Title: DBR1 – Debranching RNA lariats 1, Sus scrofa [A0A287BJ76]

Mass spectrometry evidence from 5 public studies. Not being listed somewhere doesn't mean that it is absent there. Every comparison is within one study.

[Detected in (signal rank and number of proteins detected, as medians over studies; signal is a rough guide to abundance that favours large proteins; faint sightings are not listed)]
pancreas  #3500 of 6900 (1 study)
pituitary gland  #3500 of 6400 (1 study)
pancreatic ductal organoids  #4700 of 8300 (1 study)
lung  #4300 of 6100 (1 study)

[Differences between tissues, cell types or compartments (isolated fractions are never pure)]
jejunum vs proximal colon — gastrointestinal mucus of adult pig — 1.5-fold lower (n=3)